SLC25A11 – Mitochondrial 2-oxoglutarate/malate carrier protein in Sus scrofa

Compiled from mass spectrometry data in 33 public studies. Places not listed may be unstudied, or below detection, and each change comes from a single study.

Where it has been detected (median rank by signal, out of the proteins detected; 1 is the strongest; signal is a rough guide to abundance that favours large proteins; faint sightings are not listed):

* caudate nucleus: no. 170 of 5100 (1 study)
* heart: no. 130 of 2400 (1 study)
* heart left ventricle: no. 160 of 2400 (2 studies, 100 to 220)
* longissimus dorsi muscle: no. 240 of 5100 (1 study)
* anterior pituitary cells: no. 320 of 6400 (1 study)
* kidney: no. 290 of 3300 (1 study)
* cerebral cortex: no. 430 of 4600 (1 study)
* skeletal muscle: no. 290 of 1900 (2 studies, 260 to 310)
* oocytes: no. 340 of 1700 (1 study)
* breast: no. 450 of 2200 (1 study)
* pituitary gland: no. 830 of 6400 (1 study)
* pancreatic ductal organoids: no. 1100 of 8300 (1 study)
* granulosa cells: no. 720 of 3700 (2 studies, 350 to 1100)
* artery: no. 550 of 2100 (1 study)
* lung: no. 890 of 4600 (1 study)
* IPEC-J2 cells: no. 610 of 2000 (1 study)
* lung: no. 950 of 4200 (2 studies, 560 to 1300)
* IPEC-J2 cells (Sus scrofa with Salmonella enterica): no. 670 of 2100 (1 study)
* liver: no. 1000 of 3700 (2 studies, 860 to 1100)
* sperm: no. 770 of 1700 (1 study)
* peripheral blood mononuclear cells: no. 1000 of 2800 (1 study)
* fermented sausage (Sus scrofa with Lactococcus lactis): no. 900 of 1900 (1 study)
* sperm: no. 800 of 1500 (2 studies, 490 to 1100)
* lung lower lobe: no. 1200 of 3200 (1 study)
* glomerulus: no. 810 of 1400 (1 study)
* proximal colon: no. 1300 of 3500 (1 study)
* duodenum: no. 1400 of 3500 (1 study)
* cecum: no. 1400 of 3500 (1 study)
* lung upper lobe: no. 1300 of 2900 (1 study)
* airway leukocytes: no. 1300 of 2400 (1 study)
* stomach fundus: no. 1400 of 2400 (1 study)
* endometrium: no. 2100 of 5100 (1 study)
* pancreas: no. 2300 of 6500 (2 studies, 2100 to 2500)
* jejunum: no. 1800 of 3500 (1 study)
* ileum: no. 2100 of 3300 (1 study)

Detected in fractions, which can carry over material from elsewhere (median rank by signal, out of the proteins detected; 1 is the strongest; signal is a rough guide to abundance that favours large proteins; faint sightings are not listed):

* gastric parietal cells, stimulation-associated vesicles: no. 310 of 2400 (1 study)
* gastric parietal cells, tubulovesicles: no. 340 of 2400 (1 study)
* liver, microsomes: no. 510 of 1800 (1 study)

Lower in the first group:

* 6 months vs 0 months old, small-body Lijiang pigs, in longissimus dorsi muscle of small-body Lijiang pigs: 1.8x (n=3)